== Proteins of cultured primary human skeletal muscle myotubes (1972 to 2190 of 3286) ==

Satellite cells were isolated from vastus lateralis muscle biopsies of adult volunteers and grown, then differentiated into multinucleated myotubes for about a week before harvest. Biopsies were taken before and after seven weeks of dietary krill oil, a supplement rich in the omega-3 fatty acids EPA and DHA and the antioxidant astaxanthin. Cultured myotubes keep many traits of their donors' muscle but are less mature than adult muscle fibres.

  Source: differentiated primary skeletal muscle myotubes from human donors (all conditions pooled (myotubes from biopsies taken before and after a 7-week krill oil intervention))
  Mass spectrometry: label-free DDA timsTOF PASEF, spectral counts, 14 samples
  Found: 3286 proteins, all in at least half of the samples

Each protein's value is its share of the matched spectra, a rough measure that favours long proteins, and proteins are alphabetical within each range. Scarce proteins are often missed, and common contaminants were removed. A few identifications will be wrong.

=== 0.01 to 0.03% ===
gene	protein_name
ABAT	4-aminobutyrate aminotransferase, mitochondrial
ABCD1	ATP-binding cassette sub-family D member 1
ACACA	Acetyl-CoA carboxylase 1
ACSS2	Acetyl-coenzyme A synthetase, cytoplasmic
ACTL6A	Actin-like protein 6A
ADAM9	Disintegrin and metalloproteinase domain-containing protein 9
ADGRE5	Adhesion G protein-coupled receptor E5
AGFG1	Arf-GAP domain and FG repeat-containing protein 1
AHR	Aryl hydrocarbon receptor
AMPD3	AMP deaminase 3
ANO10	Anoctamin-10
ANP32E	Acidic leucine-rich nuclear phosphoprotein 32 family member E
AP2S1	AP-2 complex subunit sigma
APOO	MICOS complex subunit MIC26
ARL3	ADP-ribosylation factor-like protein 3
ARPC3	Actin-related protein 2/3 complex subunit 3
ATG3	Ubiquitin-like-conjugating enzyme ATG3
ATOX1	Copper transport protein ATOX1
ATP11C	Phospholipid-transporting ATPase IG
ATP5F1D	ATP synthase F(1) complex subunit delta, mitochondrial
ATP6V1F	V-type proton ATPase subunit F
ATP6V1G1	V-type proton ATPase subunit G 1
BID	BH3-interacting domain death agonist
BRCC3	Lys-63-specific deubiquitinase BRCC36
BRK1	Protein BRICK1
C1S	Complement C1s subcomponent
CASP3	Caspase-3
CCDC127	Coiled-coil domain-containing protein 127
CCDC6	Coiled-coil domain-containing protein 6
CELF2	CUGBP Elav-like family member 2
CHCHD2	Coiled-coil-helix-coiled-coil-helix domain-containing protein 2
CHMP4B	Charged multivesicular body protein 4b
CIAO2B	Cytosolic iron-sulfur assembly component 2B
CISD2	CDGSH iron-sulfur domain-containing protein 2
CNOT9	CCR4-NOT transcription complex subunit 9
CNRIP1	CB1 cannabinoid receptor-interacting protein 1
COMMD9	COMM domain-containing protein 9
CPPED1	Serine/threonine-protein phosphatase CPPED1
CPSF6	Cleavage and polyadenylation specificity factor subunit 6
CRIP1	Cysteine-rich protein 1
CRKL	Crk-like protein
CSNK1A1	Casein kinase I isoform alpha
CSTF2	Cleavage stimulation factor subunit 2
CUTA	Protein CutA
CYP51A1	Lanosterol 14-alpha demethylase
DECR2	Peroxisomal 2,4-dienoyl-CoA reductase [(3E)-enoyl-CoA-producing]
DFFA	DNA fragmentation factor subunit alpha
DHRS3	Short-chain dehydrogenase/reductase 3
DIABLO	Diablo IAP-binding mitochondrial protein
DNPEP	Aspartyl aminopeptidase
DSP	Desmoplakin
DUT	Deoxyuridine 5'-triphosphate nucleotidohydrolase, mitochondrial
EBNA1BP2	Probable rRNA-processing protein EBP2
EGFR	Epidermal growth factor receptor
EIF2AK2	Interferon-induced, double-stranded RNA-activated protein kinase
EIF2B3	Translation initiation factor eIF2B subunit gamma
EIF2B5	Translation initiation factor eIF2B subunit epsilon
EIF4E2	Eukaryotic translation initiation factor 4E type 2
ENO3	Beta-enolase
EPS8L2	Epidermal growth factor receptor kinase substrate 8-like protein 2
EWSR1	RNA-binding protein EWS
EXOC2	Exocyst complex component 2
FAM162A	Protein FAM162A
FAM98A	Protein FAM98A
FDXR	NADPH:adrenodoxin oxidoreductase, mitochondrial
FHIP2A	FHF complex subunit HOOK interacting protein 2A
FKBP3	Peptidyl-prolyl cis-trans isomerase FKBP3
FRMD6	FERM domain-containing protein 6
FUCA2	Plasma alpha-L-fucosidase
FYCO1	FYVE and coiled-coil domain-containing protein 1
GBP1	Guanylate-binding protein 1
GDAP2	Ganglioside-induced differentiation-associated protein 2
GM2A	Ganglioside GM2 activator
GMPR2	GMP reductase 2
GNA13	Guanine nucleotide-binding protein subunit alpha-13
GNG12	Guanine nucleotide-binding protein G(I)/G(S)/G(O) subunit gamma-12
GOLPH3	Golgi phosphoprotein 3
GSTM2	Glutathione S-transferase Mu 2
H1-0	Histone H1.0
HCFC1	Host cell factor 1
HDAC2	Histone deacetylase 2
HDDC2	5'-deoxynucleotidase HDDC2
HIGD2A	HIG1 domain family member 2A, mitochondrial
HLA-C	HLA class I histocompatibility antigen, C alpha chain
HMGA2	High mobility group protein HMGI-C
HNRNPA0	Heterogeneous nuclear ribonucleoprotein A0
HOMER3	Homer protein homolog 3
HSD11B1	11-beta-hydroxysteroid dehydrogenase 1
HYPK	Huntingtin-interacting protein K
IDUA	Alpha-L-iduronidase
IGBP1	Immunoglobulin-binding protein 1
IGFBP7	Insulin-like growth factor-binding protein 7
ILK	Scaffold protein ILK
ITPA	Inosine triphosphate pyrophosphatase
JPT1	Jupiter microtubule associated homolog 1
KIF2A	Kinesin-like protein KIF2A
KLHL41	Kelch-like protein 41
L3HYPDH	Trans-3-hydroxy-L-proline dehydratase
LAMTOR2	Ragulator complex protein LAMTOR2
LEMD2	LEM domain-containing protein 2
LRRC57	Leucine-rich repeat-containing protein 57
MARCHF5	E3 ubiquitin-protein ligase MARCHF5
MAT2B	Methionine adenosyltransferase 2 subunit beta
METAP1	Methionine aminopeptidase 1
MFGE8	Lactadherin
MFN2	Mitofusin-2
MGLL	Monoglyceride lipase
MID1	E3 ubiquitin-protein ligase Midline-1
MIOS	GATOR2 complex protein MIOS
MLYCD	Malonyl-CoA decarboxylase, mitochondrial
MON2	Protein MON2 homolog
MRE11	Double-strand break repair protein MRE11
MRPL1	Large ribosomal subunit protein uL1m
MRPL22	Large ribosomal subunit protein uL22m
MTCH1	Mitochondrial carrier homolog 1
MTX1	Metaxin-1
MTX2	Metaxin-2
MYCBP2	E3 ubiquitin-protein ligase MYCBP2
NAPG	Gamma-soluble NSF attachment protein
NDUFA5	NADH dehydrogenase [ubiquinone] 1 alpha subcomplex subunit 5
NEMF	Ribosome quality control complex subunit NEMF
NME3	Nucleoside diphosphate kinase 3
NOTCH2	Neurogenic locus notch homolog protein 2
NPM3	Nucleoplasmin-3
NRDC	Nardilysin
NSUN2	RNA cytosine C(5)-methyltransferase NSUN2
NUDCD2	NudC domain-containing protein 2
NUDT9	ADP-ribose pyrophosphatase, mitochondrial
NUFIP2	FMR1-interacting protein NUFIP2
PACS1	Phosphofurin acidic cluster sorting protein 1
PACSIN3	Protein kinase C and casein kinase substrate in neurons protein 3
PAFAH1B2	Platelet-activating factor acetylhydrolase IB subunit alpha2
PANK4	4'-phosphopantetheine phosphatase
PAXX	Protein PAXX
PCID2	PCI domain-containing protein 2
PDCD10	Programmed cell death protein 10
PDP1	[Pyruvate dehydrogenase [acetyl-transferring]]-phosphatase 1, mitochondrial
PEX14	Peroxisomal membrane protein PEX14
PFDN4	Prefoldin subunit 4
PGP	Glycerol-3-phosphate phosphatase
PHF5A	PHD finger-like domain-containing protein 5A
PIP4K2A	Phosphatidylinositol 5-phosphate 4-kinase type-2 alpha
PIR	Pirin
PKN1	Serine/threonine-protein kinase N1
PLA2G15	Lysosomal phospholipase A and acyltransferase
PLXNA1	Plexin-A1
PPID	Peptidyl-prolyl cis-trans isomerase D
PPIL3	Peptidyl-prolyl cis-trans isomerase-like 3
PPP6C	Serine/threonine-protein phosphatase 6 catalytic subunit
PPT1	Palmitoyl-protein thioesterase 1
PRKAA1	5'-AMP-activated protein kinase catalytic subunit alpha-1
PRKAB2	5'-AMP-activated protein kinase subunit beta-2
PRKD1	Serine/threonine-protein kinase D1
PROCR	Endothelial protein C receptor
PSMB8	Proteasome subunit beta type-8
PTK2	Focal adhesion kinase 1
PYCARD	Apoptosis-associated speck-like protein containing a CARD
PYCR2	Pyrroline-5-carboxylate reductase 2
PYCR3	Pyrroline-5-carboxylate reductase 3
PYM1	Partner of Y14 and mago
RAB5A	Ras-related protein Rab-5A
RAB5B	Ras-related protein Rab-5B
RAE1	mRNA export factor RAE1
RAP2C	Ras-related protein Rap-2c
RARS2	Probable arginine--tRNA ligase, mitochondrial
RCC2	Protein RCC2
REEP5	Receptor expression-enhancing protein 5
RELA	Transcription factor p65
RETREG3	Reticulophagy regulator 3
RIDA	2-iminobutanoate/2-iminopropanoate deaminase
RIPK1	Receptor-interacting serine/threonine-protein kinase 1
RMDN2	Regulator of microtubule dynamics protein 2
RNF14	E3 ubiquitin-protein ligase RNF14
RPL19	Large ribosomal subunit protein eL19
RPL27	Large ribosomal subunit protein eL27
RPS25	Small ribosomal subunit protein eS25
S100A10	Protein S100-A10
SASH1	SAM and SH3 domain-containing protein 1
SDSL	Serine dehydratase-like
SEPTIN8	Septin-8
SGPL1	Sphingosine-1-phosphate lyase 1
SH3KBP1	SH3 domain-containing kinase-binding protein 1
SHC1	SHC-transforming protein 1
SLC4A7	Sodium bicarbonate cotransporter 3
SMAD3	Mothers against decapentaplegic homolog 3
SMC1A	Structural maintenance of chromosomes protein 1A
SNAPIN	SNARE-associated protein Snapin
SNRNP70	U1 small nuclear ribonucleoprotein 70 kDa
SNRPC	U1 small nuclear ribonucleoprotein C
SNRPD3	Small nuclear ribonucleoprotein Sm D3
SNRPGP15	Putative small nuclear ribonucleoprotein G-like protein 15
SNX18	Sorting nexin-18
SNX8	Sorting nexin-8
STT3B	Dolichyl-diphosphooligosaccharide--protein glycosyltransferase subunit STT3B
SUB1	Activated RNA polymerase II transcriptional coactivator p15
TBC1D13	TBC1 domain family member 13
THUMPD1	THUMP domain-containing protein 1
TIMM13	Mitochondrial import inner membrane translocase subunit Tim13
TIMP3	Metalloproteinase inhibitor 3
TJP2	Tight junction protein 2
TMEM119	Transmembrane protein 119
TOP1	DNA topoisomerase 1
TRIM47	E3 ubiquitin-protein ligase TRIM47
TRMT112	Multifunctional methyltransferase subunit TRM112-like protein
TTC1	Tetratricopeptide repeat protein 1
TUBA4A	Tubulin alpha-4A chain
TUBG1	Tubulin gamma-1 chain
UBE2I	SUMO-conjugating enzyme UBC9
UBE2N	Ubiquitin-conjugating enzyme E2 N
UBE2O	(E3-independent) E2 ubiquitin-conjugating enzyme
UBR1	E3 ubiquitin-protein ligase UBR1
USE1	Vesicle transport protein USE1
USP10	Ubiquitin carboxyl-terminal hydrolase 10
VAMP7	Vesicle-associated membrane protein 7
VPS33A	Vacuolar protein sorting-associated protein 33A
VPS4B	Vacuolar protein sorting-associated protein 4B
YIF1A	Protein YIF1A
ZNF326	DBIRD complex subunit ZNF326
ZNF428	Zinc finger protein 428